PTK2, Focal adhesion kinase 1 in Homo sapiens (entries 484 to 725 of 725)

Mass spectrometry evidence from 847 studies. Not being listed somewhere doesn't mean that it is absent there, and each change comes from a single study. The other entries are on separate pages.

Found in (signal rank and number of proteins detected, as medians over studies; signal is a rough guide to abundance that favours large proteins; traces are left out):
SK-MEL-147 cells  no. 3700 of 8000 (1 study)
myotubes  no. 2900 of 4800 (1 study)
stem cell-derived islets  no. 2900 of 4700 (1 study)
rectal cancer  no. 2700 of 4000 (1 study)
transplanted colon organoids  no. 3500 of 6700 (1 study)
liver metastasis  no. 3600 of 7000 (1 study)
interventricular septum  no. 3100 of 5400 (1 study)
double-positive cells  no. 3200 of 5800 (1 study)
SK-N-SH cells (Homo sapiens with Severe acute respiratory syndrome coronavirus 2)  no. 2900 of 4600 (1 study)
iPSC-derived microglia  no. 3500 of 6700 (2 studies, 2300 to 4800)
AML cells  no. 3300 of 5700 (1 study)
bile duct  no. 2900 of 4600 (1 study)
BLM cells  no. 3800 of 7700 (1 study)
SK-MEL-2 cells  no. 3500 of 6600 (1 study)
naive pluripotent stem cells  no. 2900 of 4300 (1 study)
iPSC-derived midbrain dopaminergic neurons  no. 3600 of 6800 (2 studies, 3400 to 3800)
RCC4 cells  no. 3500 of 6300 (1 study)
HLE-B3 cells  no. 3000 of 4600 (1 study)
cardiac organoids  no. 3600 of 6600 (1 study)
N/TERT-1 keratinocytes  no. 3700 of 6900 (1 study)
iPSC-derived cardiac cells  no. 3700 of 6800 (1 study)
H460 cells  no. 3600 of 6500 (1 study)
VL-17A cells  no. 3500 of 6100 (1 study)
Huh7 cells (Homo sapiens with MERS coronavirus)  no. 3800 of 6900 (1 study)
AGS cells  no. 3300 of 5300 (3 studies, 470 to 3400)
neurons  no. 3500 of 5800 (1 study)
RS4;11 cells  no. 3600 of 5800 (1 study)
SET-2 cells  no. 3700 of 5900 (1 study)
NCI-H1975 cells  no. 4200 of 7900 (1 study)
KG-1a cells  no. 3700 of 6000 (1 study)
hippocampal graft (Homo sapiens with Mus musculus)  no. 4200 of 7600 (1 study)
Jurkat cells  no. 4200 of 7500 (5 studies, 2600 to 5900)
MV4-11 cells  no. 4200 of 7400 (3 studies, 3200 to 4300)
LX-2 cells  no. 4200 of 7300 (2 studies, 4000 to 4400)
anterior lens capsule  no. 3700 of 5500 (1 study)
IMR-90 cells  no. 4300 of 7500 (1 study)
bone marrow plasma cells  no. 3900 of 5900 (1 study)
HEK293 Flp-In cells  no. 4700 of 8400 (1 study)
HMy2.C1R cells  no. 4500 of 7700 (1 study)
myocardium  no. 4000 of 6000 (1 study)
differentiated neural progenitor cells  no. 4000 of 5900 (1 study)
RC-K8 cells  no. 4600 of 7800 (1 study)
jejunal enteroids  no. 4300 of 6700 (1 study)
jejunal mucosa  no. 4300 of 6400 (1 study)
LS174T cells  no. 4100 of 6000 (1 study)
MelJuSo cells  no. 4400 of 6700 (1 study)
Flp-In 293 cells  no. 4900 of 7700 (1 study)
NCI-H929 cells  no. 5500 of 8500 (1 study)
lymphoma cell lines  no. 5700 of 9100 (1 study)
mammary xenograft tumor (Homo sapiens with Mus musculus)  no. 5400 of 8100 (1 study)

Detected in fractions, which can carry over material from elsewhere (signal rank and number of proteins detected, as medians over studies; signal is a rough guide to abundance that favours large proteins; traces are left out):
OVCAR-8 cells, cell surface  no. 110 of 1300 (1 study)
cerebral cortex, microvessels  no. 980 of 6100 (1 study)
HCT116 cells, membranes  no. 900 of 3800 (1 study)
fibroblasts, cytosol  no. 1200 of 6100 (1 study)
fibroblasts, cytosol (Homo sapiens with Murine respirovirus)  no. 1200 of 5900 (1 study)
BLaER1 cells, chromatin  no. 1400 of 4800 (1 study)
LS1034 cells, culture medium  no. 1500 of 5700 (1 study)
fibroblasts, organelles (Homo sapiens with Murine respirovirus)  no. 1700 of 6700 (1 study)
fibroblasts, organelles  no. 1900 of 6700 (1 study)
A549 cells, late endosomes (Homo sapiens with Influenza A virus)  no. 2000 of 7200 (1 study)

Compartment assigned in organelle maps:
proteasome  U2OS cells
actin cytoskeleton, cytosol  HEK293 cells
ribosome  SGBS adipocytes

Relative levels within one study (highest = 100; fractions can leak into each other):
pleura cancer cell lines 100, thyroid cancer cells 70, kidney cancer cell lines 63, bone cancer cell lines 58, down to haematopoietic and lymphoid cancer cell lines 31
HCC1569 cells 100, HCC1937 cells 91, BT-549 cells 76, HCC1187 cells 73, down to SK-BR-3 cells 34
HCC1419 cells 100, BT-20 cells 47, HCC1143 cells 44, T47D cells 39, down to MDA-MB-157 cells 24
RKO cells 100, HT-29 cells 78, induced pluripotent stem cells 42
KG-1 cells 100, HEL92.1.7 cells 70, Kasumi-1 cells 40, SET-2 cells 37, down to PLB-985 cells 12
SH-4 cells 100, A375 cells 61, SK-MEL-1 cells 46, SK-MEL-3 cells 41, down to G-361 cells 33
697 cells 100, KOPN-8 cells 92, SUP-B15 cells 91, RCH-ACV cells 84, down to COG-LL-394h cells 13
HUVEC 100, iPSC-derived endothelial cells 81, induced pluripotent stem cells 34
fractions of trophectoderm stem cells: extracellular vesicles 100, whole 53, nanovesicles 48
CAL-33 cells 100, SK-N-AS cells 85, HEK293T cells 27, Jurkat cells 8
stromal vascular fraction 100, white adipose tissue 67, adipocytes 45
HCT116 cells 100, RPE1 cells 90, U2OS cells 78, HEK293T cells 46
HLE cells 100, HuH-1 cells 76, Huh7 cells 73, PH5CH hepatocytes 72, down to PLC/PRF/5 cells 48
LPS141 cells 100, SK-MEL-147 cells 53, SK-MEL-2 cells 51, BLM cells 51, down to Jurkat cells 7
HPAC cells 100, PANC-1 cells 89, Panc 10.05 cells 75, AsPC-1 cells 67, down to SW1990 cells 48
PH5CM-LTb1 cells 100, PH5CH-LTm cells 92, HLE cells 85, HuH-1 cells 65, down to PLC/PRF/5 cells 40
KURAMOCHI cells 100, A2780 cells 55, ES-2 cells 52, NIH:OVCAR-3 cells 51, down to CaOV3 cells 28
fractions of neural stem cells: cytosol 100, whole 82, nucleus 48
fractions of HEK293T cells: whole 100, microsomes 70, REEP5-positive ER membrane vesicles 34

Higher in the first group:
dexamethasone (1 µM, 48 h) vs untreated, in human A549 lung adenocarcinoma cells: 1.6-fold (n=4)
TGS1 knockdown vs control shRNA, in human acute myeloid leukaemia cells: 1.9-fold (n=3)
BT-549 triple-negative breast cancer cells vs non-tumorigenic MCF-10A cells, in human BT-549 breast cancer cells vs human MCF-10A breast epithelial cells: 1.7-fold (n=9)
3D culture vs 2D culture, in human C3A hepatocellular carcinoma cells: 1.5-fold (n=3)
SARS-CoV-2 infection (24 h) vs mock, in human Calu-3 cells: 1.4-fold (n=3)
day 43 vs day 0 of differentiation, in human cerebral organoids derived from stem cells: 1.6-fold (n=4)
day 70 vs day 0 of differentiation, in human cerebral organoids derived from stem cells: 1.5-fold (n=4)
day 120 vs day 0 of differentiation, in human cerebral organoids derived from stem cells: 1.4-fold (n=4)
TGFB1 (10 ng/mL, 48 h) vs untreated, in human HCCLM3 hepatocellular carcinoma cells: 1.6-fold (n=3)
OX40L overexpression vs wild type, in human HEK293T cells: quantified only in OX40L cells (n=4)
MG132 vs DMSO in complete medium, in human HEK293T cells: 1.6-fold (n=4)
PSTK knockout vs wild type, in human HT-1080 cells: 1.7-fold (n=5)
PSTK knockout vs wild type, both treated with BSO, in human HT-1080 cells: 1.6-fold (n=5)
iPSC-derived endothelial cells (day 21) vs undifferentiated iPSCs, in human iPSC-derived endothelial cells vs human induced pluripotent stem cells: 2.4-fold (n=3)
day 17 of differentiation vs day 0, in human induced pluripotent stem cells differentiated into keratinocytes in culture: 1.6-fold (n=5)
basal-out suspension culture vs Matrigel culture, both in differentiation medium for 6 days, in human jejunal enteroids derived from adult stem cells: 2-fold (n=4)
PUM2 siRNA vs non-targeting siRNA, in human KGN granulosa tumor cells: 2.5-fold (n=3)
hepatocellular carcinoma tumor vs adjacent non-tumor tissue, in liver tissue from patients with hepatocellular carcinoma: 2.1-fold (n=124)
PC3 prostate cancer cells vs benign RWPE-1 cells, both in MEM, in human PC3 prostate cancer cells vs human RWPE-1 benign prostate epithelial cells: 2-fold (n=3)
SW620 vs SW480 cells, in human SW620 colorectal adenocarcinoma cells vs human SW480 colorectal adenocarcinoma cells: 1.4-fold (n=3)
CPSF6 knockdown vs non-silencing control, both at 39 °C, in human U-2 OS osteosarcoma cells: 1.6-fold (n=4)

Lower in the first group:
EBV infection (2 days) vs uninfected, in primary B cells isolated from human peripheral blood and cultured: 1.3-fold (n=3)
EBV infection (4 days) vs uninfected, in primary B cells isolated from human peripheral blood and cultured: 1.6-fold (n=3)
EBV infection (7 days) vs uninfected, in primary B cells isolated from human peripheral blood and cultured: 1.5-fold (n=3)
EBV infection (14 days) vs uninfected, in primary B cells isolated from human peripheral blood and cultured: 1.7-fold (n=3)
EBV infection (28 days) vs uninfected, in primary B cells isolated from human peripheral blood and cultured: 2.3-fold (n=3)
TL12-186 (3 µM, 20 h) vs DMSO, in washed human blood platelets incubated in platelet-rich plasma: 4.7-fold (n=3)
development group (neonates and infants) vs children and adults, in brain microvessels isolated from post-mortem human cortex: 1.6-fold (n=10)
cortical organoids (BrainPhys medium) vs undifferentiated iPSCs, in 10-week cortical organoids differentiated from human induced pluripotent stem cells vs human induced pluripotent stem cells (UCLiOO017-A-1 line): 1.5-fold (n=3)
conversion into adipocyte-like cells vs non-converted fibroblasts, in normal human dermal fibroblasts cultured in vitro: 13-fold (n=6)
rosiglitazone vs solvent control, in adipocytes differentiated in culture from stromal vascular fraction cells of human subcutaneous adipose tissue: 1.7-fold (n=7)
narciclasine (24 h) vs DMSO, in human HMC3 microglial cells: 1.6-fold (n=3)
Torin2 (24 h) vs DMSO, in human HMC3 microglial cells: 1.6-fold (n=3)
DMAG-17 (3 days) vs untreated, in proliferative early-passage human IMR90 lung fibroblasts: 1.7-fold (n=3)
day 14 of neuronal induction vs undifferentiated iPSCs, in human iPSC-derived cells carrying doxycycline-inducible NGN2, cultured feeder-free: 1.6-fold (n=3)
day 60 vs day 5 of maturation, wild type, in human iPSC-derived cardiomyocytes: 2.5-fold (n=3)
day 14 of neuronal differentiation vs undifferentiated iPSCs, in human KOLF2.1J iPSCs differentiated into neurons in culture: 1.6-fold (n=5)
day 21 of neuronal differentiation vs undifferentiated iPSCs, in human KOLF2.1J iPSCs differentiated into neurons in culture: 2-fold (n=5)
day 28 of neuronal differentiation vs undifferentiated iPSCs, in human KOLF2.1J iPSCs differentiated into neurons in culture: 2.4-fold (n=5)
day 4 of differentiation vs day 0 iPSCs, in human Ff-I01 iPSCs differentiated into hepatocyte-like cells in 2D culture: 1.5-fold (n=2)
day 7 of differentiation vs day 0 iPSCs, in human Ff-I01 iPSCs differentiated into hepatocyte-like cells in 2D culture: 3.5-fold (n=3)
day 9 of differentiation vs day 0 iPSCs, in human Ff-I01 iPSCs differentiated into hepatocyte-like cells in 2D culture: 2.1-fold (n=3)
day 11 of differentiation vs day 0 iPSCs, in human Ff-I01 iPSCs differentiated into hepatocyte-like cells in 2D culture: 1.6-fold (n=3); this study has 3 more such comparisons
chronic BRAF-inhibitor resistant vs parental, both DMSO-treated, in human K029A melanoma cells: 1.3-fold (n=3)
LNCaP prostate cancer cells vs benign RWPE-1 cells, both in MEM, in human LNCaP prostate cancer cells vs human RWPE-1 benign prostate epithelial cells: 1.9-fold (n=3)
FT709 (10 µM, 24 h) vs DMSO, in human MiaPaCa-2 pancreatic cancer cells: 1.6-fold (n=6)
RMC-7977 (168 h) vs DMSO, in human PANC-1 pancreatic cancer cells: 1.5-fold (n=3)
500 nM brequinar (7 days) vs DMSO, in human PaTu-8902 pancreatic cancer cells: 1.5-fold (n=3)
5 uM brequinar (7 days) vs DMSO, in human PaTu-8902 pancreatic cancer cells: 1.4-fold (n=3)
signet ring carcinoma cells vs non-cancerous epithelial cells, in laser-microdissected cells from formalin-fixed prostate tissue of a patient with signet ring cell carcinoma: 1.8-fold (n=3)
day 8 vs day 0 of neuronal induction, 3D culture, in human ReNcell neural stem cells differentiated into neurons: 1.3-fold (n=2)
day 18 vs day 0 of neuronal induction, 3D culture, in human ReNcell neural stem cells differentiated into neurons: 1.7-fold (n=2)
FLCN knockout vs FLCN wild-type, in human RPTEC/TERT1 renal proximal tubular epithelial cells: 1.6-fold (n=3)
retinoic acid (7 days) vs vehicle, in human SH-SY5Y neuroblastoma cells: 1.8-fold (n=3)
MZ1-resistant vs parental, in human SUM159 breast cancer cells: 1.6-fold (n=4)
MVA infection (12 h) vs mock-infected (12 h), in PMA-differentiated human THP-1 macrophages: 1.4-fold (n=2)
MVA infection with cytosine arabinoside (12 h) vs mock-infected (12 h), in PMA-differentiated human THP-1 macrophages: 1.4-fold (n=2)
32 °C vs 37 °C in non-silencing control cells, in human U-2 OS osteosarcoma cells: 1.5-fold (n=4)
32 °C vs 37 °C in CPSF6 knockdown cells, in human U-2 OS osteosarcoma cells: 1.8-fold (n=4)
TA shRNA knockdown vs no knockdown, both with doxycycline for 9 days, in human WaGa Merkel cell carcinoma cells: 1.7-fold (n=3)

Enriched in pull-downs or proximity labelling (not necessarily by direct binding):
RNA1.2 sense probe vs antisense probe, in lncRNA RAP-MS pull-downs from human foreskin fibroblasts lytically infected with HCMV Toledo: quantified only in RNA1.2 sense (n=2)
RNA4.9 sense probe vs antisense probe, in lncRNA RAP-MS pull-downs from human foreskin fibroblasts lytically infected with HCMV Toledo: quantified only in RNA4.9 sense (n=2)
IQGAP3 promoter region 1 DNA pull-down vs control pull-down, in biotinylated DNA pull-downs from nuclear extracts of human glioblastoma stem cells: quantified only in promoter region 1 (n=2)
IQGAP3 promoter region 2 DNA pull-down vs control pull-down, in biotinylated DNA pull-downs from nuclear extracts of human glioblastoma stem cells: quantified only in promoter region 2 (n=2)
APEX2-CFTR WT pull-down vs non-transfected cells, in streptavidin pull-downs of biotinylated proteins from human HEK293 cells: quantified only in APEX2-CFTR WT (n=3)
AMP-Rlig1 pull-down vs bead control, unstressed cells, in pull-downs with recombinant AMP-Rlig1 from lysates of human HEK293 Rlig1-knockout cells vs pull-downs with beads alone from lysates of human HEK293 Rlig1-knockout cells: 5.7-fold (n=3)
BirA*-LSD1 pull-down vs BirA*-NLS, in streptavidin pull-downs from human HEK293T cells transiently expressing BirA* fusion proteins: quantified only in LSD1 bait (n=3)
TRMT112-BirA* pull-down vs BirA* alone, in BioID streptavidin pull-downs from human HEK293T cells: 4-fold (n=5)
PXN N-terminal proteoform pull-down vs eDHFR control, in Virotrap particle anti-FLAG pull-downs from human HEK293T cells: quantified only in PXN proteoform (n=3)
wild-type TTP-APEX2 pull-down vs GFP-APEX2 control, in streptavidin pull-downs of APEX2-labelled proteins from doxycycline-induced human HEK293T cells expressing APEX2 fusion constructs: 2-fold (n=3)
probe XO44 (2 µM, 1 h) vs DMSO, in probe-labelled proteins enriched by NeutrAvidin pull-down from human Jurkat cells: 8.2-fold (n=3)
XO44 probe vs no probe, in XO44 probe pull-downs from human MV4-11 cells: quantified only in Probe only (n=2)

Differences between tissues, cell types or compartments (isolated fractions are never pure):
primary adipocytes vs stromal vascular fraction, in Homo sapiens: 2.2-fold lower (n=7)
HCT116 vs HCT15 cells, both with BSA vehicle, in Homo sapiens: 1.6-fold higher (n=6)
nuclear fraction vs cytoplasmic fraction, in Homo sapiens HEK293F cells: 2.5-fold lower (n=4)
microsomes vs cell lysate, in human HEK293T cells expressing cleavable epitope-tagged REEP5: 1.6-fold lower (n=3)
hepatic stellate cells vs hepatocytes, in Homo sapiens: 12-fold higher (n=3)
HT-29 cells vs iPSCs, in Homo sapiens: 1.8-fold higher (n=3)
HUVECs vs iPSCs, in Homo sapiens: 2.9-fold higher (n=3)
hiPS cells vs HEK293 cells, both carrying inducible KRAB-dCas9, in Homo sapiens: 3.8-fold higher (n=3)
KURAMOCHI vs OVSAHO cells, in Homo sapiens: 3.4-fold higher (n=6)
KURAMOCHI vs NIHOVCAR3 cells, in Homo sapiens: 2-fold higher (n=6)
KURAMOCHI vs CAOV3 cells, in Homo sapiens: 3.5-fold higher (n=6)
liver sinusoidal endothelial cells vs hepatocytes, in Homo sapiens: 19-fold higher (n=3)
nucleus vs whole cell input, in human neural stem cells: 1.7-fold lower (n=4)
nucleus vs cytosol, in human neural stem cells: 2.1-fold lower (n=4)
hSYN1::dTomato+ neurons vs SOX2::EGFP+ progenitors at day 40, in Homo sapiens: 1.5-fold lower (n=3)
hSYN1::dTomato+ neurons vs SOX2::EGFP+ progenitors at day 90, in Homo sapiens: 1.4-fold lower (n=3)
hSYN1::dTomato+ neurons vs SOX2::EGFP+ progenitors at day 120, in Homo sapiens: 1.3-fold lower (n=3)
RKO cells vs iPSCs, in Homo sapiens: 2.4-fold higher (n=3)
extracellular vesicles vs whole cell lysate, in Homo sapiens trophectoderm stem cells: 2.1-fold higher (n=6)

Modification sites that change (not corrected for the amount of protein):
S16 phosphorylation (Q05397): HBSS starvation (1 h) vs fed DMEM, in human A549 cells: 3.3-fold higher (n=6)
S29 phosphorylation (Q05397): hypoxia and glucose deprivation vs normoxia and glucose-replete, in human 5637 bladder cancer cells: 3.4-fold lower (n=3)
S29 phosphorylation (Q05397): 10% serum (10 min) vs untreated, in human cardiac myocytes (HCM) in culture: 1.8-fold lower (n=4)
S29 phosphorylation (Q05397): vvDD-IL2 vaccinia virus infection vs mock, in human PANC-1 pancreatic carcinoma cells: 1.4-fold lower (n=4)
S392 phosphorylation (Q05397): CRP-XL (10 µg/ml, 5 min) vs resting, in washed blood platelets from healthy adult volunteers: 3.8-fold higher (n=5)
S677 phosphorylation (Q05397): USP7 inhibitor (2 h) vs untreated, in human retinal pigment epithelial cells: 2-fold higher (n=3)
S677 phosphorylation (Q05397): USP7 inhibitor (4 h) vs untreated, in human retinal pigment epithelial cells: 3.9-fold higher (n=2)
S677 phosphorylation (Q05397): okadaic acid vs untreated, in human retinal pigment epithelial cells: 1.6-fold higher (n=3)
S702 phosphorylation (Q05397): 10% serum (10 min) vs untreated, in human cardiac myocytes (HCM) in culture: 16-fold higher (n=4)
S702 phosphorylation (Q05397): 10% serum (10 min) vs untreated, in human DLD-1 cells: 3.9-fold higher (n=4)
S716 phosphorylation (Q05397): 10% serum (10 min) vs untreated, in human HaCaT cells: 38-fold higher (n=4)
S722 phosphorylation (Q05397): 10% serum (10 min) vs untreated, in human DLD-1 cells: 1.6-fold lower (n=4)
S722 phosphorylation (Q05397): hydrocortisone (2.75 µM, 48 h) vs vehicle, in human H1944 lung adenocarcinoma cells grown after hormone deprivation: 2.7-fold higher (n=3)
S722 phosphorylation (Q05397): 10% serum (10 min) vs untreated, in human HaCaT cells: 3.2-fold lower (n=4)
S840 phosphorylation (Q05397): 10% serum (10 min) vs untreated, in human cardiac myocytes (HCM) in culture: 4.5-fold higher (n=4)
S840 phosphorylation (Q05397): Salmonella infection (30 min) vs uninfected, in human HCT116 cells: 1.9-fold higher (n=3)
S840 phosphorylation (Q05397): lapatinib (24 h) vs DMSO, in human OE19 oesophageal adenocarcinoma cells: 1.8-fold higher (n=3)
S840 phosphorylation (Q05397): 2 µM rosiglitazone vs solvent control, in differentiated human SGBS adipocytes at day 12: 6-fold lower (n=4)
S843 phosphorylation (Q05397): 10% serum (10 min) vs untreated, in human DLD-1 cells: 1.6-fold higher (n=4)
S843 phosphorylation (Q05397): 10% serum (10 min) vs untreated, in human HaCaT cells: 1.9-fold higher (n=4)
S843 phosphorylation (Q05397): 10% serum (10 min) vs untreated, in human MIA PaCa-2 cells: 1.5-fold higher (n=4)
S843 phosphorylation (Q05397): cisplatin for 24 h vs untreated, V5 control cells, in human OVCAR5 ovarian cancer cells: quantified only in V5 cisplatin 24h (n=4)
S843 phosphorylation (Q05397): 2 µM rosiglitazone vs solvent control, in differentiated human SGBS adipocytes at day 12: 2.7-fold lower (n=4)
S843 phosphorylation (Q05397): additional 10% serum (10 min) vs untreated, in human SU-DHL-4 cells: 1.6-fold lower (n=4)
S850 phosphorylation (Q05397): brigatinib (2.5 µM, 24 h) vs untreated, in human OVCAR-8 ovarian cancer cells: 1.4-fold higher (n=3)
S887 phosphorylation (Q05397): 10% serum (10 min) vs untreated, in human cardiac myocytes (HCM) in culture: 1.6-fold higher (n=4)
S890 phosphorylation (Q05397): 10% serum (10 min) vs untreated, in human cardiac myocytes (HCM) in culture: 1.6-fold higher (n=4)
S893 phosphorylation (Q05397): 10% serum (10 min) vs untreated, in human cardiac myocytes (HCM) in culture: 1.8-fold higher (n=4)
S893 phosphorylation (Q05397): 10% serum (10 min) vs untreated, in human ML-1 cells: 1.5-fold higher (n=4)
S910 phosphorylation (Q05397): 30 min anti-IgM stimulation vs unstimulated, both with DMSO solvent, in human BL-2 Burkitt lymphoma cells: 3-fold higher (n=2)
S910 phosphorylation (Q05397): MRTX1257 (24 h) vs DMSO, in human NCI-H358 lung cancer cells: 2-fold lower (n=4)
S910 phosphorylation (Q05397): MRTX1257 (72 h) vs DMSO, in human NCI-H358 lung cancer cells: 1.7-fold lower (n=4)
S910 phosphorylation (Q05397): monkeypox virus infection (24 h) vs mock, in human foreskin fibroblast HFF-1 cells: quantified only in MPXV 24 h (n=5)
S910 phosphorylation (Q05397): MRTX1257 (24 h) vs DMSO, in human MIA PaCa-2 pancreatic cancer cells: 1.5-fold lower (n=4)
S910 phosphorylation (Q05397): lapatinib (24 h) vs DMSO, in human OE19 oesophageal adenocarcinoma cells: 3.5-fold lower (n=3)
S910 phosphorylation (Q05397): cisplatin for 24 h vs untreated, V5-CT45 cells, in human OVCAR5 ovarian cancer cells: 1.9-fold lower (n=4)
S910 phosphorylation (Q05397): GLP-1 (100 nM) vs buffer with 10 mM glucose, in human pancreatic islets from an organ donor: 1.7-fold lower (n=4)
S910 phosphorylation (Q05397): SCF (8 min) vs untreated, in human skin-derived mast cells cultured from skin: quantified only in SCF 8 min (n=3)
S910 phosphorylation (Q05397): SCF (30 min) vs untreated, in human skin-derived mast cells cultured from skin: quantified only in SCF 30 min (n=3)
S910 phosphorylation (Q05397): SCF (8 min) vs untreated, in human skin-derived mast cells cultured from foreskin tissue: quantified only in SCF 8 min (n=3)
S910 phosphorylation (Q05397): SCF (30 min) vs untreated, in human skin-derived mast cells cultured from foreskin tissue: quantified only in SCF 30 min (n=3)
S910 phosphorylation (Q05397): MRTX1257 (24 h) vs DMSO, in human SW837 colorectal cancer cells: 1.3-fold lower (n=4)
S910 phosphorylation (Q05397): 10 µM ALGERNON (72 h) vs untreated, in human U251 glioblastoma cells: 1.5-fold higher (n=4)
T575 phosphorylation (Q05397): brigatinib (2.5 µM, 1 h) vs untreated, in human OVCAR-8 ovarian cancer cells: 3-fold higher (n=3)
T575 phosphorylation (Q05397): brigatinib (2.5 µM, 24 h) vs untreated, in human OVCAR-8 ovarian cancer cells: 2.9-fold higher (n=3)
T575 phosphorylation (Q05397): 2 µM rosiglitazone vs solvent control, in differentiated human SGBS adipocytes at day 12: quantified only in rosiglitazone (n=4)
T575 phosphorylation (Q05397): differentiated adipocytes (solvent) vs preadipocytes, in differentiated human SGBS adipocytes at day 12 vs human SGBS preadipocytes: quantified only in preadipocytes (n=4)
Y397 phosphorylation (Q05397): osimertinib-resistant AZR4 vs sensitive parental, both DMSO-treated, in human H1975 lung adenocarcinoma cells: 1.8-fold higher (n=3)
Y397 phosphorylation (Q05397): calcium ionophore-derived EVs (30 min) vs PBS, in human HMEC-1 microvascular endothelial cells: 1.7-fold lower (n=3)
Y397 phosphorylation (Q05397): tamoxifen-resistant (TAMR) vs parental, both serum-starved and unstimulated, in human MCF7 breast cancer cells: 7.9-fold higher (n=3)
Y397 phosphorylation (Q05397): regorafenib, selumetinib, vemurafenib and GDC-0994 combination vs vehicle, in human SW620 colorectal carcinoma cells: 1.9-fold higher (n=2)
Y397 phosphotyrosine (Q05397): ETC-159 (56 h) vs vehicle, in orthotopic xenograft tumours of human HPAF-II pancreatic cancer cells in NSG mice: 3.3-fold higher (n=5)
Y407 phosphorylation (Q05397): regorafenib, selumetinib, vemurafenib and GDC-0994 combination vs vehicle, in human SW620 colorectal carcinoma cells: 1.9-fold higher (n=2)
Y5 phosphorylation (Q05397): regorafenib, selumetinib, vemurafenib and GDC-0994 combination vs vehicle, in human SW620 colorectal carcinoma cells: 1.5-fold lower (n=2)
Y570 phosphotyrosine (Q05397): CRP-XL (10 µg/ml, 5 min) vs resting, in washed blood platelets from healthy adult volunteers: 1.3-fold lower (n=5)
Y570 phosphorylation (Q05397): osimertinib-resistant AZR3 vs sensitive parental, both DMSO-treated, in human H1975 lung adenocarcinoma cells: 1.5-fold lower (n=3)
Y570 phosphorylation (Q05397): brigatinib (2.5 µM, 24 h) vs untreated, in human OVCAR-8 ovarian cancer cells: 2.8-fold lower (n=3)
Y576 phosphorylation (Q05397): osimertinib-resistant AZR4 vs sensitive parental, both DMSO-treated, in human H1975 lung adenocarcinoma cells: 1.7-fold higher (n=3)
Y576 phosphorylation (Q05397): lapatinib (24 h) vs DMSO, in human OE19 oesophageal adenocarcinoma cells: 1.7-fold higher (n=3)
Y576 phosphorylation (Q05397): vvDD-IL2 vaccinia virus infection vs mock, in human PANC-1 pancreatic carcinoma cells: 1.6-fold lower (n=4)
Y576 phosphorylation (Q05397): DYRK1A(WT)-SFB overexpression vs parental, in human RPE-1 retinal pigment epithelial cells: 1.4-fold higher (n=4)
Y576 phosphorylation (Q05397): kinase-dead DYRK1A(K188R)-SFB vs wild-type DYRK1A-SFB overexpression, in human RPE-1 retinal pigment epithelial cells: 1.8-fold lower (n=4)
Y576 phosphotyrosine (Q05397): ETC-159 (56 h) vs vehicle, in orthotopic xenograft tumours of human HPAF-II pancreatic cancer cells in NSG mice: 1.7-fold lower (n=5)
Y577 phosphorylation (Q05397): osimertinib-resistant AZR3 vs sensitive parental, both DMSO-treated, in human H1975 lung adenocarcinoma cells: 1.6-fold higher (n=3)
Y577 phosphorylation (Q05397): osimertinib-resistant AZR4 vs sensitive parental, both DMSO-treated, in human H1975 lung adenocarcinoma cells: 1.7-fold higher (n=3)
Y861 phosphorylation (Q05397): hypoxia and glucose deprivation vs normoxia and glucose-replete, in human 5637 bladder cancer cells: 1.9-fold higher (n=3)
Y861 phosphorylation (Q05397): 10% serum (10 min) vs untreated, in human cardiac myocytes (HCM) in culture: 1.9-fold higher (n=4)
Y861 phosphorylation (Q05397): brigatinib (2.5 µM, 1 h) vs untreated, in human OVCAR-8 ovarian cancer cells: 2.5-fold higher (n=3)
Y861 phosphorylation (Q05397): brigatinib (2.5 µM, 24 h) vs untreated, in human OVCAR-8 ovarian cancer cells: 2.2-fold higher (n=3)